# Acetyl-coenzyme A synthetase (Acss1) in Rattus norvegicus

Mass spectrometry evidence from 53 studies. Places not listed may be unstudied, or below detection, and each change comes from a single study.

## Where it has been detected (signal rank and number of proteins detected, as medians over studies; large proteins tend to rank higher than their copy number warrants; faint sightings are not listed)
- right ventricle — no. 110 of 5300 (1 study)
- right atrium — no. 140 of 5700 (1 study)
- left ventricle — no. 150 of 5400 (1 study)
- left atrium — no. 180 of 5600 (1 study)
- heart — no. 220 of 4200 (9 studies, middle half 200 to 240)
- kidney tubules — no. 260 of 5900 (1 study)
- heart left ventricle — no. 220 of 3300 (5 studies, 170 to 260)
- glomerulus — no. 400 of 6200 (1 study)
- kidney — no. 410 of 6200 (4 studies, 310 to 520)
- submandibular gland — no. 430 of 4700 (1 study)
- spinal cord — no. 1200 of 6700 (2 studies, 920 to 1400)
- frontal cortex — no. 1200 of 5800 (2 studies, 910 to 1500)
- cerebellar white matter — no. 1100 of 4900 (1 study)
- Sertoli cells — no. 1100 of 4400 (1 study)
- cerebellum molecular layer — no. 1200 of 5100 (1 study)
- medial amygdala — no. 1200 of 4500 (1 study)
- oligodendrocyte precursor cells — no. 1000 of 3400 (1 study)
- nucleus accumbens — no. 1600 of 5900 (2 studies, 1400 to 1800)
- colon — no. 1000 of 1800 (1 study)
- hippocampus — no. 1700 of 4400 (7 studies, 1100 to 2000)
- prostate — no. 1600 of 3900 (1 study)
- spermatocytes — no. 1700 of 4300 (1 study)
- testis — no. 1900 of 5600 (1 study)
- trigeminal ganglion — no. 1800 of 4800 (1 study)
- medial prefrontal cortex — no. 1800 of 4500 (1 study)
- lung — no. 2300 of 7600 (2 studies, 1800 to 2900)
- cerebral cortex — no. 1700 of 3900 (1 study)
- brain — no. 1900 of 3900 (3 studies, 1800 to 2000)
- cortical neurons — no. 2200 of 4700 (1 study)
- neocortex — no. 1900 of 3300 (1 study)
- bone marrow mesenchymal stromal cells — no. 2900 of 7300 (1 study)
- thymus — no. 2200 of 3800 (1 study)
- spermatids — no. 2500 of 4200 (1 study)
- skeletal muscle — no. 2300 of 3400 (1 study)
- primitive heart tube — no. 4200 of 7100 (1 study)
- neurointermediate lobe of pituitary — no. 4200 of 7000 (1 study)

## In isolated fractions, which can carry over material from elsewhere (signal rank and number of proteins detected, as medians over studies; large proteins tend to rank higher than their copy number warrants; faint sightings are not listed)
- outer renal cortex, depleted of abundant proteins — no. 140 of 1500 (1 study)
- juxtamedullary renal cortex, depleted of abundant proteins — no. 140 of 1500 (1 study)
- heart, mitochondria — no. 180 of 790 (1 study)
- right ventricle, mitochondria — no. 420 of 2500 (1 study)
- frontal cortex, synaptosomes — no. 1300 of 6700 (1 study)

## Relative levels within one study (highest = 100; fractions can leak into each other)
- right ventricle 100, left ventricle 80, right atrium 49, left atrium 40
- kidney 100, testis 12, skeletal muscle 8, lung 6

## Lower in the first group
- bile acid diet (1% w/w, 10 days) vs control diet — colonic epithelial cells isolated from male Wistar Munich rats — 1.3× (n=5)
- 15 days vs day of myocardial infarction, untreated — heart tissue of rats — 1.8× (n=3)
- Tbx18 transduction vs GFP transduction — neonatal rat ventricular myocytes in culture — 1.5× (n=5)

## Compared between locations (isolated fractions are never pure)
- kidney vs liver — Rattus norvegicus — quantified only in kidney (n=3)
- tubules vs glomeruli, after ex vivo perifusion — Rattus norvegicus — 2.2× higher (n=3)
- left atrium vs left ventricle — heart tissue of rats — 2× lower (n=3)
- lung vs kidney — Rattus norvegicus — 17× lower (n=4)
- right atrium vs right ventricle — heart tissue of rats — 1.9× lower (n=3)
- leg muscle vs kidney — Rattus norvegicus — 11× lower (n=4)
- testis vs kidney — Rattus norvegicus — 8× lower (n=4)